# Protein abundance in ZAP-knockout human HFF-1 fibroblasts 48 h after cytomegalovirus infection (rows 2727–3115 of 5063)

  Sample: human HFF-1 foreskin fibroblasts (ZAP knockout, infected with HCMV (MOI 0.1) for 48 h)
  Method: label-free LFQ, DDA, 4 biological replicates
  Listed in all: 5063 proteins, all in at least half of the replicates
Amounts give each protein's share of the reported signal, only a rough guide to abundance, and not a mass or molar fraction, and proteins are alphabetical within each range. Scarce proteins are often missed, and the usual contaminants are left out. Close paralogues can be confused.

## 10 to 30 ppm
symbol	protein id	description
AACS	Q86V21	Acetoacetyl-CoA synthetase
AASDHPPT	Q9NRN7	L-aminoadipate-semialdehyde dehydrogenase-phosphopantetheinyl transferase
ABCC4	O15439	ATP-binding cassette sub-family C member 4
ABHD11	Q8NFV4	sn-1-specific diacylglycerol lipase ABHD11
ABHD14B	Q96IU4	Putative protein-lysine deacylase ABHD14B
ADNP	Q9H2P0	Activity-dependent neuroprotector homeobox protein
ADRM1	Q16186	Proteasomal ubiquitin receptor ADRM1
AEBP1	Q8IUX7	Adipocyte enhancer-binding protein 1
AFDN	P55196	Afadin
AFF4	Q9UHB7	AF4/FMR2 family member 4
AGO2	Q9UKV8	Protein argonaute-2
AGPAT1	Q99943	1-acyl-sn-glycerol-3-phosphate acyltransferase alpha
AGPAT3	Q9NRZ7	1-acyl-sn-glycerol-3-phosphate acyltransferase gamma
AGTRAP	Q6RW13	Type-1 angiotensin II receptor-associated protein
AKAP8	O43823	A-kinase anchor protein 8
AKAP9	Q99996	A-kinase anchor protein 9
ALDH1L1	O75891	Cytosolic 10-formyltetrahydrofolate dehydrogenase
ALG1	Q9BT22	Chitobiosyldiphosphodolichol beta-mannosyltransferase
ANAPC7	Q9UJX3	Anaphase-promoting complex subunit 7
AP1S1	P61966	AP-1 complex subunit sigma-1A
APPL1	Q9UKG1	DCC-interacting protein 13-alpha
ARF5	P84085	ADP-ribosylation factor 5
ARFGEF2	Q9Y6D5	Brefeldin A-inhibited guanine nucleotide-exchange protein 2
ARFIP2	P53365	Arfaptin-2
ARGLU1	Q9NWB6	Arginine and glutamate-rich protein 1
ARHGAP29	Q52LW3	Rho GTPase-activating protein 29
ARHGEF10	O15013	Rho guanine nucleotide exchange factor 10
ARMC8	Q8IUR7	Armadillo repeat-containing protein 8
ASCC1	Q8N9N2	Activating signal cointegrator 1 complex subunit 1
ASH2L	Q9UBL3	Set1/Ash2 histone methyltransferase complex subunit ASH2
ATL2	Q8NHH9	Atlastin-2
ATP1B1	P05026	Sodium/potassium-transporting ATPase subunit beta-1
ATP6AP2	O75787	Renin receptor
ATP6V0A2	Q9Y487	V-type proton ATPase 116 kDa subunit a 2
B4GALT1	P15291	Beta-1,4-galactosyltransferase 1
B4GALT4	O60513	Beta-1,4-galactosyltransferase 4
BET1	O15155	BET1 homolog
BID	P55957	BH3-interacting domain death agonist
BIN1	O00499	Myc box-dependent-interacting protein 1
BRCC3	P46736	Lys-63-specific deubiquitinase BRCC36
BTAF1	O14981	TATA-binding protein-associated factor 172
CAMK2G	Q13555	Calcium/calmodulin-dependent protein kinase type II subunit gamma
CARD19	Q96LW7	Caspase recruitment domain-containing protein 19
CASP1	P29466	Caspase-1
CBX1	P83916	Chromobox protein homolog 1
CCDC134	Q9H6E4	Coiled-coil domain-containing protein 134
CCDC50	Q8IVM0	Coiled-coil domain-containing protein 50
CCN1	O00622	CCN family member 1
CCNB1	P14635	G2/mitotic-specific cyclin-B1
CD151	P48509	CD151 antigen
CDC16	Q13042	Cell division cycle protein 16 homolog
CDC23	Q9UJX2	Cell division cycle protein 23 homolog
CDC42BPA	Q5VT25	Serine/threonine-protein kinase MRCK alpha
CDK5	Q00535	Cyclin-dependent kinase 5
CDK7	P50613	Cyclin-dependent kinase 7
CDK9	P50750	Cyclin-dependent kinase 9
CDKN2AIPNL	Q96HQ2	CDKN2AIP N-terminal-like protein
CDS2	O95674	Phosphatidate cytidylyltransferase 2
CHAMP1	Q96JM3	Chromosome alignment-maintaining phosphoprotein 1
CHD2	O14647	Chromodomain-helicase-DNA-binding protein 2
CIAPIN1	Q6FI81	Anamorsin
CNPY3	Q9BT09	Protein canopy homolog 3
COASY	Q13057	Bifunctional coenzyme A synthase
COG4	Q9H9E3	Conserved oligomeric Golgi complex subunit 4
COL5A2	P05997	Collagen alpha-2(V) chain
COMMD10	Q9Y6G5	COMM domain-containing protein 10
COMMD4	Q9H0A8	COMM domain-containing protein 4
COPG2	Q9UBF2	Coatomer subunit gamma-2
COX20	Q5RI15	Cytochrome c oxidase assembly protein COX20, mitochondrial
COX7C	P15954	Cytochrome c oxidase subunit 7C, mitochondrial
CPNE2	Q96FN4	Copine-2
CPSF2	Q9P2I0	Cleavage and polyadenylation specificity factor subunit 2
CRNKL1	Q9BZJ0	Crooked neck-like protein 1
CSK	P41240	Tyrosine-protein kinase CSK
CYB5R2	Q6BCY4	NADH-cytochrome b5 reductase 2
CYP20A1	Q6UW02	Cytochrome P450 20A1
CZIB	Q9NWV4	CXXC motif containing zinc binding protein
DCAF13	Q9NV06	DDB1- and CUL4-associated factor 13
DCK	P27707	Deoxycytidine kinase
DCPS	Q96C86	m7GpppX diphosphatase
DCXR	Q7Z4W1	L-xylulose reductase
DDB2	Q92466	DNA damage-binding protein 2
DDX10	Q13206	Probable ATP-dependent RNA helicase DDX10
DECR2	Q9NUI1	Peroxisomal 2,4-dienoyl-CoA reductase [(3E)-enoyl-CoA-producing]
DENND10/DENND10P1	Q8TCE6	DENN domain-containing protein 10
DENR	O43583	Density-regulated protein
DFFA	O00273	DNA fragmentation factor subunit alpha
DHX37	Q8IY37	Probable ATP-dependent RNA helicase DHX37
DHX38	Q92620	Pre-mRNA-splicing factor ATP-dependent RNA helicase PRP16
DHX8	Q14562	ATP-dependent RNA helicase DHX8
DIDO1	Q9BTC0	Death-inducer obliterator 1
DIMT1	Q9UNQ2	Dimethyladenosine transferase
DNAJC16	Q9Y2G8	DnaJ homolog subfamily C member 16
DNAJC19	Q96DA6	Mitochondrial import inner membrane translocase subunit TIM14
DNAJC5	Q9H3Z4	DnaJ homolog subfamily C member 5
DNASE2	O00115	Deoxyribonuclease-2-alpha
DNTTIP2	Q5QJE6	Deoxynucleotidyltransferase terminal-interacting protein 2
DPF2	Q92785	Zinc finger protein ubi-d4
ECHDC1	Q9NTX5	Ethylmalonyl-CoA decarboxylase
EDEM3	Q9BZQ6	ER degradation-enhancing alpha-mannosidase-like protein 3
EIF2AK4	Q9P2K8	eIF-2-alpha kinase GCN2
EIF2B5	Q13144	Translation initiation factor eIF2B subunit epsilon
ELMOD2	Q8IZ81	ELMO domain-containing protein 2
EPB41L3	Q9Y2J2	Band 4.1-like protein 3
EPM2AIP1	Q7L775	EPM2A-interacting protein 1
EPS8L2	Q9H6S3	Epidermal growth factor receptor kinase substrate 8-like protein 2
ERMP1	Q7Z2K6	Endoplasmic reticulum metallopeptidase 1
ETFDH	Q16134	Electron transfer flavoprotein-ubiquinone oxidoreductase, mitochondrial
EXOSC2	Q13868	Exosome complex component RRP4
EXOSC3	Q9NQT5	Exosome complex component RRP40
FABP5	Q01469	Fatty acid-binding protein 5
FAM162A	Q96A26	Protein FAM162A
FAM91A1	Q658Y4	Protein FAM91A1
FAS	P25445	Tumor necrosis factor receptor superfamily member 6
FBLIM1	Q8WUP2	Filamin-binding LIM protein 1
FN3KRP	Q9HA64	Ketosamine-3-kinase
FOCAD	Q5VW36	Focadhesin
FUCA2	Q9BTY2	Plasma alpha-L-fucosidase
FUNDC2	Q9BWH2	FUN14 domain-containing protein 2
FYTTD1	Q96QD9	UAP56-interacting factor
GABARAPL1	Q9H0R8	Gamma-aminobutyric acid receptor-associated protein-like 1
GADD45GIP1	Q8TAE8	Large ribosomal subunit protein mL64
GCLM	P48507	Glutamate--cysteine ligase regulatory subunit
GEMIN4	P57678	Gem-associated protein 4
GHITM	Q9H3K2	Growth hormone-inducible transmembrane protein
GJA1	P17302	Gap junction alpha-1 protein
GK/GK3	P32189	Glycerol kinase
GLA	P06280	Alpha-galactosidase A
GMFB	P60983	Glia maturation factor beta
GNE	Q9Y223	Bifunctional UDP-N-acetylglucosamine 2-epimerase/N-acetylmannosamine kinase
GNPNAT1	Q96EK6	Glucosamine 6-phosphate N-acetyltransferase
GOLGA1	Q92805	Golgin subfamily A member 1
GPKOW	Q92917	G-patch domain and KOW motifs-containing protein
GPSM1	Q86YR5	G-protein-signaling modulator 1
GRN	P28799	Progranulin
GSK3B	P49841	Glycogen synthase kinase-3 beta
GXYLT1	Q4G148	Glucoside xylosyltransferase 1
HEATR3	Q7Z4Q2	HEAT repeat-containing protein 3
HEBP2	Q9Y5Z4	Heme-binding protein 2
HERC6	Q8IVU3	Probable E3 ubiquitin-protein ligase HERC6
HIP1R	O75146	Huntingtin-interacting protein 1-related protein
HMMR	O75330	Hyaluronan mediated motility receptor
HSDL1	Q3SXM5	Inactive hydroxysteroid dehydrogenase-like protein 1
HSPBP1	Q9NZL4	Hsp70-binding protein 1
HTRA2	O43464	Serine protease HTRA2, mitochondrial
HTT	P42858	Huntingtin
IDI1	Q13907	Isopentenyl-diphosphate Delta-isomerase 1
IFIH1	Q9BYX4	Interferon-induced helicase C domain-containing protein 1
IGFBP5	P24593	Insulin-like growth factor-binding protein 5
IGSF8	Q969P0	Immunoglobulin superfamily member 8
ILKAP	Q9H0C8	Integrin-linked kinase-associated serine/threonine phosphatase 2C
IMPDH1	P20839	Inosine-5'-monophosphate dehydrogenase 1
INTS3	Q68E01	Integrator complex subunit 3
ITGA4	P13612	Integrin alpha-4
ITPRID2	P28290	Protein ITPRID2
ITPRIP	Q8IWB1	Inositol 1,4,5-trisphosphate receptor-interacting protein
JAK1	P23458	Tyrosine-protein kinase JAK1
KDELR3	O43731	ER lumen protein-retaining receptor 3
KDM2A	Q9Y2K7	Lysine-specific demethylase 2A
KDSR	Q06136	3-ketodihydrosphingosine reductase
KIFBP	Q96EK5	KIF-binding protein
KIFC1	Q9BW19	Kinesin-like protein KIFC1
KLC2	Q9H0B6	Kinesin light chain 2
KPNA1	P52294	Importin subunit alpha-5
LAMTOR2	Q9Y2Q5	Ragulator complex protein LAMTOR2
LAS1L	Q9Y4W2	Ribosomal biogenesis protein LAS1L
LEO1	Q8WVC0	RNA polymerase-associated protein LEO1
LGALS9	O00182	Galectin-9
LIG3	P49916	DNA ligase 3
LIPA	P38571	Lysosomal acid lipase/cholesteryl ester hydrolase
LLGL1	Q15334	Lethal(2) giant larvae protein homolog 1
LLPH	Q9BRT6	Protein LLP homolog
LRP10	Q7Z4F1	Low-density lipoprotein receptor-related protein 10
LRRC15	Q8TF66	Leucine-rich repeat-containing protein 15
LSG1	Q9H089	Large subunit GTPase 1 homolog
LSM1	O15116	U6 snRNA-associated Sm-like protein LSm1
LTN1	O94822	E3 ubiquitin-protein ligase listerin
LYN	P07948	Tyrosine-protein kinase Lyn
MAD1L1	Q9Y6D9	Mitotic spindle assembly checkpoint protein MAD1
MAD2L1	Q13257	Mitotic spindle assembly checkpoint protein MAD2A
MARCHF5	Q9NX47	E3 ubiquitin-protein ligase MARCHF5
MBD2	Q9UBB5	Methyl-CpG-binding domain protein 2
MCRIP1	C9JLW8	Mapk-regulated corepressor-interacting protein 1
MDC1	Q14676	Mediator of DNA damage checkpoint protein 1
MED23	Q9ULK4	Mediator of RNA polymerase II transcription subunit 23
MFN1	Q8IWA4	Mitofusin-1
MIA2	Q96PC5	Melanoma inhibitory activity protein 2
MICU1	Q9BPX6	Calcium uptake protein 1, mitochondrial
MIX23	Q4VC31	Protein MIX23
MMGT1	Q8N4V1	ER membrane protein complex subunit 5
MPDZ	O75970	Multiple PDZ domain protein
MPZL1	O95297	Myelin protein zero-like protein 1
MRPL20	Q9BYC9	Large ribosomal subunit protein bL20m
MRPL21	Q7Z2W9	Large ribosomal subunit protein bL21m
MRPL28	Q13084	Large ribosomal subunit protein bL28m
MRPL40	Q9NQ50	Large ribosomal subunit protein mL40
MRPL41	Q8IXM3	Large ribosomal subunit protein mL41
MRPL46	Q9H2W6	Large ribosomal subunit protein mL46
MRPL47	Q9HD33	Large ribosomal subunit protein uL29m
MRPL48	Q96GC5	Large ribosomal subunit protein mL48
MRPL58	Q14197	Large ribosomal subunit protein mL62
MRPS15	P82914	Small ribosomal subunit protein uS15m
MRPS25	P82663	Small ribosomal subunit protein mS25
MRPS28	Q9Y2Q9	Small ribosomal subunit protein bS1m
MRPS30	Q9NP92	Large ribosomal subunit protein mL65
MSI2	Q96DH6	RNA-binding protein Musashi homolog 2
MSRA	Q9UJ68	Mitochondrial peptide methionine sulfoxide reductase
MSRB3	Q8IXL7	Methionine-R-sulfoxide reductase B3
MT-ND5	P03915	NADH-ubiquinone oxidoreductase chain 5
MTMR6	Q9Y217	Phosphatidylinositol-3,5-bisphosphate 3-phosphatase MTMR6
MYPN	Q86TC9	Myopalladin
NAB2	Q15742	NGFI-A-binding protein 2
NAV3	Q8IVL0	Neuron navigator 3
NCAPH	Q15003	Condensin complex subunit 2
NCOA7	Q8NI08	Nuclear receptor coactivator 7
NCOR2	Q9Y618	Nuclear receptor corepressor 2
NDRG3	Q9UGV2	Protein NDRG3
NDUFA11	Q86Y39	NADH dehydrogenase [ubiquinone] 1 alpha subcomplex subunit 11
NDUFB11	Q9NX14	NADH dehydrogenase [ubiquinone] 1 beta subcomplex subunit 11, mitochondrial
NDUFB6	O95139	NADH dehydrogenase [ubiquinone] 1 beta subcomplex subunit 6
NDUFB8	O95169	NADH dehydrogenase [ubiquinone] 1 beta subcomplex subunit 8, mitochondrial
NEDD1	Q8NHV4	Protein NEDD1
NELFA	Q9H3P2	Negative elongation factor A
NF2	P35240	Merlin
NFKB1	P19838	Nuclear factor NF-kappa-B p105 subunit
NID2	Q14112	Nidogen-2
NOP9	Q86U38	Nucleolar protein 9
NPC2	P61916	NPC intracellular cholesterol transporter 2
NSA2	O95478	Ribosome biogenesis protein NSA2 homolog
NT5DC1	Q5TFE4	5'-nucleotidase domain-containing protein 1
NUP58	Q9BVL2	Nucleoporin p58/p45
OCIAD2	Q56VL3	OCIA domain-containing protein 2
OCRL	Q01968	Inositol polyphosphate 5-phosphatase OCRL
ODR4	Q5SWX8	Protein odr-4 homolog
OSBPL5	Q9H0X9	Oxysterol-binding protein-related protein 5
OSBPL9	Q96SU4	Oxysterol-binding protein-related protein 9
OXLD1	Q5BKU9	Oxidoreductase-like domain-containing protein 1
PAF1	Q8N7H5	RNA polymerase II-associated factor 1 homolog
PAIP1	Q9H074	Polyadenylate-binding protein-interacting protein 1
PANX1	Q96RD7	Pannexin-1
PCBD1	P61457	Pterin-4-alpha-carbinolamine dehydratase
PCID2	Q5JVF3	PCI domain-containing protein 2
PDCL3	Q9H2J4	Phosducin-like protein 3
PEX11B	O96011	Peroxisomal membrane protein 11B
PHACTR4	Q8IZ21	Phosphatase and actin regulator 4
PHLDB2	Q86SQ0	Pleckstrin homology-like domain family B member 2
PIK3C2A	O00443	Phosphatidylinositol 4-phosphate 3-kinase C2 domain-containing subunit alpha
PITPNA	Q00169	Phosphatidylinositol transfer protein alpha isoform
PLA2G15	Q8NCC3	Lysosomal phospholipase A and acyltransferase
PLCG1	P19174	1-phosphatidylinositol 4,5-bisphosphate phosphodiesterase gamma-1
PLIN2	Q99541	Perilipin-2
PNO1	Q9NRX1	RNA-binding protein PNO1
POLD1	P28340	DNA polymerase delta catalytic subunit
POLR1A	O95602	DNA-directed RNA polymerase I subunit RPA1
POM121	Q96HA1	Nuclear envelope pore membrane protein POM 121
POSTN	Q15063	Periostin
PPFIA1	Q13136	Liprin-alpha-1
PPIL3	Q9H2H8	Peptidyl-prolyl cis-trans isomerase-like 3
PPIL4	Q8WUA2	Peptidyl-prolyl cis-trans isomerase-like 4
PPP1R12C	Q9BZL4	Protein phosphatase 1 regulatory subunit 12C
PPP1R9B	Q96SB3	Neurabin-2
PPP2R5E	Q16537	Serine/threonine-protein phosphatase 2A 56 kDa regulatory subunit epsilon isoform
PPP3R1	P63098	Calcineurin subunit B type 1
PPP4C	P60510	Serine/threonine-protein phosphatase 4 catalytic subunit
PPP4R3A	Q6IN85	Serine/threonine-protein phosphatase 4 regulatory subunit 3A
PQBP1	O60828	Polyglutamine-binding protein 1
PSME4	Q14997	Proteasome activator complex subunit 4
PSMF1	Q92530	Proteasome inhibitor PI31 subunit
PSMG2	Q969U7	Proteasome assembly chaperone 2
Q6ZSR9	Q6ZSR9	Uncharacterized protein FLJ45252
QPCTL	Q9NXS2	Glutaminyl-peptide cyclotransferase-like protein
QSOX2	Q6ZRP7	Sulfhydryl oxidase 2
RAB13	P51153	Ras-related protein Rab-13
RAB4A	P20338	Ras-related protein Rab-4A
RAB8B	Q92930	Ras-related protein Rab-8B
RABEP1	Q15276	Rab GTPase-binding effector protein 1
RAC2	P15153	Ras-related C3 botulinum toxin substrate 2
RAVER1	Q8IY67	Ribonucleoprotein PTB-binding 1
RBM19	Q9Y4C8	Probable RNA-binding protein 19
RBM27	Q9P2N5	RNA-binding protein 27
RBMS1	P29558	RNA-binding motif, single-stranded-interacting protein 1
RBX1	P62877	E3 ubiquitin-protein ligase RBX1
RCC2	Q9P258	Protein RCC2
RCL1	Q9Y2P8	RNA 3'-terminal phosphate cyclase-like protein
REEP3	Q6NUK4	Receptor expression-enhancing protein 3
REEP4	Q9H6H4	Receptor expression-enhancing protein 4
RELCH	Q9P260	RAB11-binding protein RELCH
RFC3	P40938	Replication factor C subunit 3
RHOT2	Q8IXI1	Mitochondrial Rho GTPase 2
RIN1	Q13671	Ras and Rab interactor 1
RINT1	Q6NUQ1	RAD50-interacting protein 1
RIPOR1	Q6ZS17	Rho family-interacting cell polarization regulator 1
RPL26L1	Q9UNX3	Ribosomal protein uL24-like
RPRD1A	Q96P16	Regulation of nuclear pre-mRNA domain-containing protein 1A
RRS1	Q15050	Ribosome biogenesis regulatory protein homolog
RTCA	O00442	RNA 3'-terminal phosphate cyclase
RTF1	Q92541	RNA polymerase-associated protein RTF1 homolog
RUFY1	Q96T51	RUN and FYVE domain-containing protein 1
SARS2	Q9NP81	Serine--tRNA ligase, mitochondrial
SCAF8	Q9UPN6	SR-related and CTD-associated factor 8
SCAMP4	Q969E2	Secretory carrier-associated membrane protein 4
SCD5	Q86SK9	Stearoyl-CoA desaturase 5
SCFD2	Q8WU76	Sec1 family domain-containing protein 2
SDAD1	Q9NVU7	Protein SDA1 homolog
SDF2	Q99470	Stromal cell-derived factor 2
SENP3	Q9H4L4	Sentrin-specific protease 3
SF3B4	Q15427	Splicing factor 3B subunit 4
SF3B5	Q9BWJ5	Splicing factor 3B subunit 5
SF3B6	Q9Y3B4	Splicing factor 3B subunit 6
SGCD	Q92629	Delta-sarcoglycan
SIGMAR1	Q99720	Sigma non-opioid intracellular receptor 1
SIN3A	Q96ST3	Paired amphipathic helix protein Sin3a
SIPA1L1	O43166	Signal-induced proliferation-associated 1-like protein 1
SLC16A1	P53985	Monocarboxylate transporter 1
SLC25A4	P12235	ADP/ATP translocase 1
SLC35A4	L0R6Q1	SLC35A4 upstream open reading frame protein
SLC38A10	Q9HBR0	Solute carrier family 38 member 10
SLC41A3	Q96GZ6	Solute carrier family 41 member 3
SLC44A1	Q8WWI5	Choline transporter-like protein 1
SLC4A1AP	Q9BWU0	Kanadaptin
SLC4A2	P04920	Anion exchange protein 2
SLC4A7	Q9Y6M7	Sodium bicarbonate cotransporter 3
SLC67A1	Q96BI1	Solute carrier family 67 member A1
SLC7A1	P30825	High affinity cationic amino acid transporter 1
SMARCA1	P28370	SWI/SNF-related matrix-associated actin-dependent regulator of chromatin subfamily A member 1
SMARCA2	P51531	SWI/SNF-related matrix-associated actin-dependent regulator of chromatin subfamily A member 2
SMARCD2	Q92925	SWI/SNF-related matrix-associated actin-dependent regulator of chromatin subfamily D member 2
SMPD1	P17405	Sphingomyelin phosphodiesterase
SMS	P52788	Spermine synthase
SNRPC	P09234	U1 small nuclear ribonucleoprotein C
SREK1	Q8WXA9	Splicing regulatory glutamine/lysine-rich protein 1
SRGAP1	Q7Z6B7	SLIT-ROBO Rho GTPase-activating protein 1
SRGAP2	O75044	SLIT-ROBO Rho GTPase-activating protein 2
STING1	Q86WV6	Stimulator of interferon genes protein
STK39	Q9UEW8	STE20/SPS1-related proline-alanine-rich protein kinase
SYNGR1	O43759	Synaptogyrin-1
SYNGR2	O43760	Synaptogyrin-2
SYNM	O15061	Synemin
SYNPO	Q8N3V7	Synaptopodin
TBC1D10B	Q4KMP7	TBC1 domain family member 10B
TERF2IP	Q9NYB0	Telomeric repeat-binding factor 2-interacting protein 1
TGOLN2	O43493	Trans-Golgi network integral membrane protein 2
THOC1	Q96FV9	THO complex subunit 1
TIGAR	Q9NQ88	Fructose-2,6-bisphosphatase TIGAR
TIMP3	P35625	Metalloproteinase inhibitor 3
TMEM126A	Q9H061	Transmembrane protein 126A
TMEM201	Q5SNT2	Transmembrane protein 201
TMEM30A	Q9NV96	Cell cycle control protein 50A
TMEM41B	Q5BJD5	Transmembrane protein 41B
TNPO2	O14787	Transportin-2
TOM1L2	Q6ZVM7	TOM1-like protein 2
TRAPPC3	O43617	Trafficking protein particle complex subunit 3
TRIP10	Q15642	Cdc42-interacting protein 4
TTC17	Q96AE7	Tetratricopeptide repeat protein 17
TTC9C	Q8N5M4	Tetratricopeptide repeat protein 9C
TUBA1C	Q9BQE3	Tubulin alpha-1C chain
TUBA4A	P68366	Tubulin alpha-4A chain
TXN2	Q99757	Thioredoxin, mitochondrial
TXNDC15	Q96J42	Thioredoxin domain-containing protein 15
TYMS	P04818	Thymidylate synthase
UBA3	Q8TBC4	NEDD8-activating enzyme E1 catalytic subunit
UBAC2	Q8NBM4	Ubiquitin-associated domain-containing protein 2
UBAP2	Q5T6F2	Ubiquitin-associated protein 2
UBE2S	Q16763	Ubiquitin-conjugating enzyme E2 S
UBE2V2	Q15819	Ubiquitin-conjugating enzyme E2 variant 2
UBE4A	Q14139	Ubiquitin conjugation factor E4 A
UBFD1	O14562	Ubiquitin domain-containing protein UBFD1
UBR1	Q8IWV7	E3 ubiquitin-protein ligase UBR1
UQCR10	Q9UDW1	Cytochrome b-c1 complex subunit 9
UTP3	Q9NQZ2	Something about silencing protein 10
UTP6	Q9NYH9	U3 small nucleolar RNA-associated protein 6 homolog
VAMP7	P51809	Vesicle-associated membrane protein 7
VCPIP1	Q96JH7	Deubiquitinating protein VCPIP1
VPS18	Q9P253	Vacuolar protein sorting-associated protein 18 homolog
VPS26B	Q4G0F5	Vacuolar protein sorting-associated protein 26B
VPS28	Q9UK41	Vacuolar protein sorting-associated protein 28 homolog
VPS33B	Q9H267	Vacuolar protein sorting-associated protein 33B
VPS39	Q96JC1	Vam6/Vps39-like protein
VRK1	Q99986	Serine/threonine-protein kinase VRK1
VRK2	Q86Y07	Serine/threonine-protein kinase VRK2
WDR5	P61964	WD repeat-containing protein 5
WNK1	Q9H4A3	Serine/threonine-protein kinase WNK1
XRCC1	P18887	DNA repair protein XRCC1
YIF1A	O95070	Protein YIF1A
YTHDC1	Q96MU7	YTH domain-containing protein 1
ZC3H7B	Q9UGR2	Zinc finger CCCH domain-containing protein 7B
ZCCHC8	Q6NZY4	Zinc finger CCHC domain-containing protein 8
ZEB1	P37275	Zinc finger E-box-binding homeobox 1
ZPR1	O75312	Zinc finger protein ZPR1